Adenosine receptor A1 (Adora1) in Mus musculus [Q60612]

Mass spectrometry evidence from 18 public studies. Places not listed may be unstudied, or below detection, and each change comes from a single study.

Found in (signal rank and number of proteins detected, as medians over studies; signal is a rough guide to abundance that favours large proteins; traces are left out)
• hippocampus; rank 3500 of 7300 (3 studies, 3400 to 4800)
• cerebral cortex; rank 4000 of 7000 (3 studies, 3400 to 4900)
• thalamus; rank 4600 of 8800 (1 study)
• brain; rank 4600 of 7600 (6 studies, 3100 to 6200)
• striatum; rank 5100 of 8300 (2 studies, 5000 to 5200)
• prefrontal cortex; rank 4500 of 6400 (1 study)
• visceral adipose tissue; rank 6000 of 8700 (1 study)

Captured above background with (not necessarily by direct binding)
• biotinylated proteins captured from hippocampal CA1 pyramidal neurons of mice | PSD95 intrabody-TurboID vs control TurboID, wild-type mice, 6 months | 2.7x (n=4)
• biotinylated proteins captured from hippocampal CA1 of mice | PSD95-TurboID in stratum oriens vs control TurboID | 3.5x (n=4)
• biotinylated proteins captured from hippocampal CA1 of mice | PSD95-TurboID in stratum radiatum vs control TurboID | 4.4x (n=4)
• biotinylated proteins captured from hippocampal CA1 pyramidal neurons of mice | PSD95 intrabody-TurboID vs control TurboID | 2.5x (n=4)

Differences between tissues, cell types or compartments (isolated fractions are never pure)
• Mus musculus | dorsal spinal cord vs dorsal root ganglia | quantified only in Spinal cord (n=6)
• Mus musculus | kidney vs brain | 13x lower (n=2)
• Mus musculus | liver vs brain | 11x lower (n=2)